NR5A2 (Nuclear receptor subfamily 5 group A member 2), Homo sapiens [O00482]

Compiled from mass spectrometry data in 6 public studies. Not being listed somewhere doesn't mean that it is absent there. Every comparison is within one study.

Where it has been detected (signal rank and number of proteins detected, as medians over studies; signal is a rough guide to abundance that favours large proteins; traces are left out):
- skeletal muscle; #2200 of 5100 (1 study)
- A549 cells; #4700 of 8700 (2 studies, 3600 to 5800)
- iPSC-derived endothelial cells; #4200 of 6700 (1 study)

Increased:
- human JMSU1 bladder cancer cells; erdafitinib-resistant vs parental: 3.5× (n=3)

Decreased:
- human A549 lung epithelial cells carrying an ISG15-promoter Renilla reporter (AIR cells); IFN-beta deltaS13 10x vs mock: 1.6× (n=3)
- human Hep3B hepatoma cells with endogenous PNPLA3 (HiBiT-tagged); PNPLA3-I148M vs wild-type PNPLA3, both treated with oleic acid for 16 h: 1.3× (n=8)